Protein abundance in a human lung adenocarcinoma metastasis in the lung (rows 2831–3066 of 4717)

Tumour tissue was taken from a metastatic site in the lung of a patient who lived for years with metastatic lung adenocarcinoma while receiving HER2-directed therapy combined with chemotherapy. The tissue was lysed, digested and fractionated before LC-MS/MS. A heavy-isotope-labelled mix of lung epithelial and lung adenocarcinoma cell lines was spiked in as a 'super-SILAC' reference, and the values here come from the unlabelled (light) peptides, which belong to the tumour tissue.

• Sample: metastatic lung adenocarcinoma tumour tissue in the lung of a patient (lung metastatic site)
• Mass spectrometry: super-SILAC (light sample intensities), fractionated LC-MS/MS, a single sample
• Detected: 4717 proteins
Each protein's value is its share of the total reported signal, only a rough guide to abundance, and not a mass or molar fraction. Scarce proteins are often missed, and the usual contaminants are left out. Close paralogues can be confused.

2831. SLC35B2 – Adenosine 3'-phospho 5'-phosphosulfate transporter 1 [9.6 ppm]
2832. FN3KRP – Ketosamine-3-kinase [9.6 ppm]
2833. XP_005269201 [9.6 ppm]
2834. SIN3A – Paired amphipathic helix protein Sin3a [9.6 ppm]
2835. COMMD9 – COMM domain-containing protein 9 [9.6 ppm]
2836. GGCX – Vitamin K-dependent gamma-carboxylase [9.6 ppm]
2837. XP_006715073 [9.5 ppm]
2838. FCHO2 – F-BAR domain only protein 2 [9.5 ppm]
2839. LRRFIP2 – Leucine-rich repeat flightless-interacting protein 2 [9.5 ppm]
2840. SPDL1 – Protein Spindly [9.5 ppm]
2841. NUP35 – Nucleoporin NUP35 [9.5 ppm]
2842. STAU2 – Double-stranded RNA-binding protein Staufen homolog 2 [9.5 ppm]
2843. SSH3 – Protein phosphatase Slingshot homolog 3 [9.5 ppm]
2844. OSBPL8 – Oxysterol-binding protein-related protein 8 [9.5 ppm]
2845. TRAM1 – Translocating chain-associated membrane protein 1 [9.5 ppm]
2846. FGD5 – FYVE, RhoGEF and PH domain-containing protein 5 [9.5 ppm]
2847. HMMR – Hyaluronan mediated motility receptor [9.5 ppm]
2848. TAP2 – Antigen peptide transporter 2 [9.5 ppm]
2849. XP_005254905 [9.5 ppm]
2850. SMNDC1 – Survival of motor neuron-related-splicing factor 30 [9.5 ppm]
2851. MECP2 – Methyl-CpG-binding protein 2 [9.4 ppm]
2852. MRPL49 – Large ribosomal subunit protein mL49 [9.4 ppm]
2853. CEBPZ – CCAAT/enhancer-binding protein zeta [9.4 ppm]
2854. TC2N – Tandem C2 domains nuclear protein [9.4 ppm]
2855. LARP4B – La-related protein 4B [9.4 ppm]
2856. THOC3 – THO complex subunit 3 [9.4 ppm]
2857. GTF3C1 – General transcription factor 3C polypeptide 1 [9.4 ppm]
2858. WASHC4 – WASH complex subunit 4 [9.4 ppm]
2859. SF3B6 – Splicing factor 3B subunit 6 [9.4 ppm]
2860. MRPL39 – Large ribosomal subunit protein mL39 [9.3 ppm]
2861. RAD21 – Double-strand-break repair protein rad21 homolog [9.3 ppm]
2862. TMEM63A – Mechanosensitive cation channel TMEM63A [9.3 ppm]
2863. EMC8 – ER membrane protein complex subunit 8 [9.3 ppm]
2864. IFIT2 – Interferon-induced protein with tetratricopeptide repeats 2 [9.3 ppm]
2865. SRFBP1 – Serum response factor-binding protein 1 [9.3 ppm]
2866. WNK1 – Serine/threonine-protein kinase WNK1 [9.3 ppm]
2867. IMUP – Immortalization up-regulated protein [9.3 ppm]
2868. WFS1 – Wolframin [9.3 ppm]
2869. XP_005266558 [9.3 ppm]
2870. GTF2B – Transcription initiation factor IIB [9.3 ppm]
2871. XP_005253941 [9.3 ppm]
2872. ARPC1A – Actin-related protein 2/3 complex subunit 1A [9.3 ppm]
2873. NLE1 – Notchless protein homolog 1 [9.3 ppm]
2874. SAFB2 – Scaffold attachment factor B2 [9.2 ppm]
2875. CLCC1 – Chloride channel CLIC-like protein 1 [9.2 ppm]
2876. IKBKG – NF-kappa-B essential modulator [9.2 ppm]
2877. CUL5 – Cullin-5 [9.2 ppm]
2878. CRYBG3 – Very large A-kinase anchor protein [9.2 ppm]
2879. NT5DC2 – 5'-nucleotidase domain-containing protein 2 [9.2 ppm]
2880. RAB11FIP1 – Rab11 family-interacting protein 1 [9.2 ppm]
2881. BICD2 – Protein bicaudal D homolog 2 [9.2 ppm]
2882. MXRA7 – Matrix-remodeling-associated protein 7 [9.1 ppm]
2883. EMG1 – Ribosomal RNA small subunit methyltransferase NEP1 [9.1 ppm]
2884. RNMT – mRNA cap guanine-N(7) methyltransferase [9.1 ppm]
2885. ROCK1 – Rho-associated protein kinase 1 [9.1 ppm]
2886. CPSF2 – Cleavage and polyadenylation specificity factor subunit 2 [9.1 ppm]
2887. LSP1 – Lymphocyte-specific protein 1 [9.1 ppm]
2888. RLIG1 – RNA ligase 1 [9.1 ppm]
2889. RNF20 – E3 ubiquitin-protein ligase BRE1A [9.1 ppm]
2890. MTHFS – 5-formyltetrahydrofolate cyclo-ligase [9.1 ppm]
2891. DNAJB6 – DnaJ homolog subfamily B member 6 [9.1 ppm]
2892. IFIT1 – Antiviral innate immune response effector IFIT1 [9.1 ppm]
2893. SYMPK – Symplekin [9.1 ppm]
2894. HMGCS2 – Hydroxymethylglutaryl-CoA synthase, mitochondrial [9 ppm]
2895. ZC3H18 – Zinc finger CCCH domain-containing protein 18 [9 ppm]
2896. PRRC1 – Protein PRRC1 [9 ppm]
2897. KDSR – 3-ketodihydrosphingosine reductase [9 ppm]
2898. PPP1R8 – Nuclear inhibitor of protein phosphatase 1 [9 ppm]
2899. TLE3 – Transducin-like enhancer protein 3 [9 ppm]
2900. CYB561 – Transmembrane ascorbate-dependent reductase CYB561 [9 ppm]
2901. TNPO3 – Transportin-3 [9 ppm]
2902. CLASP1 – CLIP-associating protein 1 [9 ppm]
2903. TNFAIP2 – Tumor necrosis factor alpha-induced protein 2 [8.9 ppm]
2904. PCID2 – PCI domain-containing protein 2 [8.9 ppm]
2905. TRIP12 – E3 ubiquitin-protein ligase TRIP12 [8.9 ppm]
2906. TTC38 – Tetratricopeptide repeat protein 38 [8.9 ppm]
2907. COG6 – Conserved oligomeric Golgi complex subunit 6 [8.9 ppm]
2908. TXLNG – Gamma-taxilin [8.9 ppm]
2909. LSM8 – U6 snRNA-associated Sm-like protein LSm8 [8.9 ppm]
2910. KANK2 – KN motif and ankyrin repeat domain-containing protein 2 [8.9 ppm]
2911. ST14 – Suppressor of tumorigenicity 14 protein [8.8 ppm]
2912. SMARCB1 – SWI/SNF-related matrix-associated actin-dependent regulator of chromatin subfamily B member 1 [8.8 ppm]
2913. DHPS – Deoxyhypusine synthase [8.8 ppm]
2914. FAR2 – Fatty acyl-CoA reductase 2 [8.8 ppm]
2915. PUS7 – Pseudouridylate synthase 7 homolog [8.8 ppm]
2916. PLCG1 – 1-phosphatidylinositol 4,5-bisphosphate phosphodiesterase gamma-1 [8.8 ppm]
2917. FABP4 – Fatty acid-binding protein, adipocyte [8.8 ppm]
2918. GUSB – Beta-glucuronidase [8.8 ppm]
2919. UBE2C – Ubiquitin-conjugating enzyme E2 C [8.8 ppm]
2920. CD14 – Monocyte differentiation antigen CD14 [8.8 ppm]
2921. COG5 – Conserved oligomeric Golgi complex subunit 5 [8.8 ppm]
2922. TMEM214 – Transmembrane protein 214 [8.8 ppm]
2923. REPS1 – RalBP1-associated Eps domain-containing protein 1 [8.8 ppm]
2924. CIAO1 – Probable cytosolic iron-sulfur protein assembly protein CIAO1 [8.8 ppm]
2925. GALC – Galactocerebrosidase [8.7 ppm]
2926. BCAT2 – Branched-chain-amino-acid aminotransferase, mitochondrial [8.7 ppm]
2927. LIG1 – DNA ligase 1 [8.7 ppm]
2928. CTR9 – RNA polymerase-associated protein CTR9 homolog [8.7 ppm]
2929. TMX4 – Thioredoxin-related transmembrane protein 4 [8.7 ppm]
2930. PPP4R2 – Serine/threonine-protein phosphatase 4 regulatory subunit 2 [8.7 ppm]
2931. CHMP6 – Charged multivesicular body protein 6 [8.7 ppm]
2932. TAPBP – Tapasin [8.7 ppm]
2933. LARS2 – Leucine--tRNA ligase, mitochondrial [8.7 ppm]
2934. UFD1 – Ubiquitin recognition factor in ER-associated degradation protein 1 [8.7 ppm]
2935. DPM3 – Dolichol-phosphate mannosyltransferase subunit 3 [8.7 ppm]
2936. WDR26 – WD repeat-containing protein 26 [8.7 ppm]
2937. KRR1 – KRR1 small subunit processome component homolog [8.6 ppm]
2938. RPRD2 – Regulation of nuclear pre-mRNA domain-containing protein 2 [8.6 ppm]
2939. TRIP13 – Pachytene checkpoint protein 2 homolog [8.6 ppm]
2940. C8orf82 – UPF0598 protein C8orf82 [8.6 ppm]
2941. UNC13D – Protein unc-13 homolog D [8.6 ppm]
2942. PALM2AKAP2 – PALM2-AKAP2 fusion protein [8.6 ppm]
2943. HCCS – Holocytochrome c-type synthase [8.6 ppm]
2944. METTL1 – tRNA (guanine-N(7)-)-methyltransferase [8.6 ppm]
2945. CTNNBL1 – Beta-catenin-like protein 1 [8.6 ppm]
2946. DNAJA3 – DnaJ homolog subfamily A member 3, mitochondrial [8.6 ppm]
2947. ADISSP – Adipose-secreted signaling protein [8.6 ppm]
2948. CLPTM1L – Lipid scramblase CLPTM1L [8.6 ppm]
2949. NCK1 – SH2/SH3 adapter protein NCK1 [8.6 ppm]
2950. SEC61G – Protein transport protein Sec61 subunit gamma [8.6 ppm]
2951. HSD17B7 – 3-keto-steroid reductase/17-beta-hydroxysteroid dehydrogenase 7 [8.6 ppm]
2952. SMN1 – Survival motor neuron protein [8.6 ppm]
2953. DIMT1 – Dimethyladenosine transferase [8.6 ppm]
2954. GCHFR – GTP cyclohydrolase 1 feedback regulatory protein [8.6 ppm]
2955. ARAP1 – Arf-GAP with Rho-GAP domain, ANK repeat and PH domain-containing protein 1 [8.5 ppm]
2956. MLYCD – Malonyl-CoA decarboxylase, mitochondrial [8.5 ppm]
2957. TMEM87B – Transmembrane protein 87B [8.5 ppm]
2958. SMAP1 – Stromal membrane-associated protein 1 [8.5 ppm]
2959. MTARC1 – Mitochondrial amidoxime-reducing component 1 [8.5 ppm]
2960. CERT1 – Ceramide transfer protein [8.5 ppm]
2961. GALNT3 – Polypeptide N-acetylgalactosaminyltransferase 3 [8.5 ppm]
2962. HEATR3 – HEAT repeat-containing protein 3 [8.5 ppm]
2963. GALNT6 – Polypeptide N-acetylgalactosaminyltransferase 6 [8.5 ppm]
2964. TPPP3 – Tubulin polymerization-promoting protein family member 3 [8.4 ppm]
2965. MRPL50 – Large ribosomal subunit protein mL50 [8.4 ppm]
2966. PROM1 – Prominin-1 [8.4 ppm]
2967. CKMT1A – Creatine kinase U-type, mitochondrial [8.4 ppm]
2968. MOB1A/MOB1B – MOB kinase activator 1A [8.4 ppm]
2969. RBMS1 – RNA-binding motif, single-stranded-interacting protein 1 [8.4 ppm]
2970. MAPKAPK2 – MAP kinase-activated protein kinase 2 [8.4 ppm]
2971. PELP1 – Proline-, glutamic acid- and leucine-rich protein 1 [8.4 ppm]
2972. DNAAF10 – Dynein axonemal assembly factor 10 [8.4 ppm]
2973. MOV10 – Helicase MOV-10 [8.4 ppm]
2974. STAM – Signal transducing adapter molecule 1 [8.4 ppm]
2975. EXOSC7 – Exosome complex component RRP42 [8.4 ppm]
2976. IRF9 – Interferon regulatory factor 9 [8.4 ppm]
2977. TMEM65 – Transmembrane protein 65 [8.4 ppm]
2978. FAM177A1 – Protein FAM177A1 [8.4 ppm]
2979. ARIH1 – E3 ubiquitin-protein ligase ARIH1 [8.4 ppm]
2980. NPC1 – NPC intracellular cholesterol transporter 1 [8.3 ppm]
2981. BABAM2 – BRISC and BRCA1-A complex member 2 [8.3 ppm]
2982. H1-1 – Histone H1.1 [8.3 ppm]
2983. MFF – Mitochondrial fission factor [8.3 ppm]
2984. ATG16L1 – Autophagy-related protein 16-1 [8.3 ppm]
2985. PPWD1 – Peptidylprolyl isomerase domain and WD repeat-containing protein 1 [8.3 ppm]
2986. OXA1L – Mitochondrial inner membrane protein OXA1L [8.3 ppm]
2987. FNDC3B – Fibronectin type III domain-containing protein 3B [8.2 ppm]
2988. COG7 – Conserved oligomeric Golgi complex subunit 7 [8.2 ppm]
2989. ARL6IP4 – ADP-ribosylation factor-like protein 6-interacting protein 4 [8.2 ppm]
2990. GYS1 – Glycogen [starch] synthase, muscle [8.2 ppm]
2991. DNAJC2 – DnaJ homolog subfamily C member 2 [8.2 ppm]
2992. GID8 – Glucose-induced degradation protein 8 homolog [8.2 ppm]
2993. GIT2 – ARF GTPase-activating protein GIT2 [8.2 ppm]
2994. MRPS5 – Small ribosomal subunit protein uS5m [8.2 ppm]
2995. TMA16 – Translation machinery-associated protein 16 [8.1 ppm]
2996. COMP – Cartilage oligomeric matrix protein [8.1 ppm]
2997. EIF2B5 – Translation initiation factor eIF2B subunit epsilon [8.1 ppm]
2998. GOSR2 – Golgi SNAP receptor complex member 2 [8.1 ppm]
2999. CXADR – Coxsackievirus and adenovirus receptor [8.1 ppm]
3000. EIF2B4 – Translation initiation factor eIF2B subunit delta [8.1 ppm]
3001. ASMTL – Probable bifunctional dTTP/UTP pyrophosphatase/methyltransferase protein [8.1 ppm]
3002. PLBD2 – Putative phospholipase B-like 2 [8.1 ppm]
3003. DCK – Deoxycytidine kinase [8 ppm]
3004. APIP – Methylthioribulose-1-phosphate dehydratase [8 ppm]
3005. ARFRP1 – ADP-ribosylation factor-related protein 1 [8 ppm]
3006. RAB13 – Ras-related protein Rab-13 [8 ppm]
3007. DPP9 – Dipeptidyl peptidase 9 [8 ppm]
3008. ACE2 – Angiotensin-converting enzyme 2 [8 ppm]
3009. TARS2 – Threonine--tRNA ligase, mitochondrial [7.9 ppm]
3010. TPX2 – Targeting protein for Xklp2 [7.9 ppm]
3011. ADI1 – Acireductone dioxygenase [7.9 ppm]
3012. SPRYD4 – SPRY domain-containing protein 4 [7.9 ppm]
3013. SEH1L – Nucleoporin SEH1 [7.9 ppm]
3014. CD276 – CD276 antigen [7.9 ppm]
3015. XP_005251923 [7.9 ppm]
3016. XP_006715204 [7.9 ppm]
3017. CD82 – CD82 antigen [7.9 ppm]
3018. XP_005263565 [7.8 ppm]
3019. RAB23 – Ras-related protein Rab-23 [7.8 ppm]
3020. FNTA – Protein farnesyltransferase/geranylgeranyltransferase type-1 subunit alpha [7.8 ppm]
3021. DHX29 – ATP-dependent RNA helicase DHX29 [7.8 ppm]
3022. PUS1 – Pseudouridylate synthase 1 homolog [7.7 ppm]
3023. ASCC3 – Activating signal cointegrator 1 complex subunit 3 [7.7 ppm]
3024. COL5A1 – Collagen alpha-1(V) chain [7.7 ppm]
3025. POLR1D – DNA-directed RNA polymerases I and III subunit RPAC2 [7.7 ppm]
3026. PRODH – Proline dehydrogenase 1, mitochondrial [7.7 ppm]
3027. ANXA8 – Annexin A8 [7.7 ppm]
3028. STXBP1 – Syntaxin-binding protein 1 [7.7 ppm]
3029. STX8 – Syntaxin-8 [7.7 ppm]
3030. LARP4 – La-related protein 4 [7.7 ppm]
3031. TOR1B – Torsin-1B [7.7 ppm]
3032. DNAAF5 – Dynein axonemal assembly factor 5 [7.7 ppm]
3033. DOCK7 – Dedicator of cytokinesis protein 7 [7.7 ppm]
3034. TXNDC9 – Thioredoxin domain-containing protein 9 [7.7 ppm]
3035. SDR16C5 – Epidermal retinol dehydrogenase 2 [7.7 ppm]
3036. BAIAP2 – BAR/IMD domain-containing adapter protein 2 [7.7 ppm]
3037. PFKFB2 – 6-phosphofructo-2-kinase/fructose-2,6-bisphosphatase 2 [7.7 ppm]
3038. HYI – Putative hydroxypyruvate isomerase [7.7 ppm]
3039. TBC1D4 – TBC1 domain family member 4 [7.7 ppm]
3040. DHX16 – Pre-mRNA-splicing factor ATP-dependent RNA helicase DHX16 [7.6 ppm]
3041. EXOSC9 – Exosome complex component RRP45 [7.6 ppm]
3042. CNOT2 – CCR4-NOT transcription complex subunit 2 [7.6 ppm]
3043. NDUFS5 – NADH dehydrogenase [ubiquinone] iron-sulfur protein 5 [7.6 ppm]
3044. AAK1 – AP2-associated protein kinase 1 [7.6 ppm]
3045. ANKS1A – Ankyrin repeat and SAM domain-containing protein 1A [7.6 ppm]
3046. CARMIL1 – F-actin-uncapping protein LRRC16A [7.6 ppm]
3047. TIMMDC1 – Complex I assembly factor TIMMDC1, mitochondrial [7.6 ppm]
3048. ACTR10 – Actin-related protein 10 [7.6 ppm]
3049. VPS36 – Vacuolar protein-sorting-associated protein 36 [7.6 ppm]
3050. PPP1R9B – Neurabin-2 [7.6 ppm]
3051. QPRT – Nicotinate-nucleotide pyrophosphorylase [carboxylating] [7.6 ppm]
3052. ATP6V1H – V-type proton ATPase subunit H [7.5 ppm]
3053. ESRP2 – Epithelial splicing regulatory protein 2 [7.5 ppm]
3054. ETFDH – Electron transfer flavoprotein-ubiquinone oxidoreductase, mitochondrial [7.5 ppm]
3055. TOMM34 – Mitochondrial import receptor subunit TOM34 [7.5 ppm]
3056. RABEP1 – Rab GTPase-binding effector protein 1 [7.5 ppm]
3057. SORBS1 – Sorbin and SH3 domain-containing protein 1 [7.5 ppm]
3058. CNOT9 – CCR4-NOT transcription complex subunit 9 [7.5 ppm]
3059. ATP2C1 – Calcium-transporting ATPase type 2C member 1 [7.5 ppm]
3060. DIDO1 – Death-inducer obliterator 1 [7.5 ppm]
3061. ATE1 – Arginyl-tRNA--protein transferase 1 [7.5 ppm]
3062. FBXO22 – F-box only protein 22 [7.4 ppm]
3063. TAF15 – TATA-binding protein-associated factor 2N [7.4 ppm]
3064. ENPP1 – Ectonucleotide pyrophosphatase/phosphodiesterase family member 1 [7.4 ppm]
3065. MNDA – Myeloid cell nuclear differentiation antigen [7.4 ppm]
3066. CASP7 – Caspase-7 [7.4 ppm]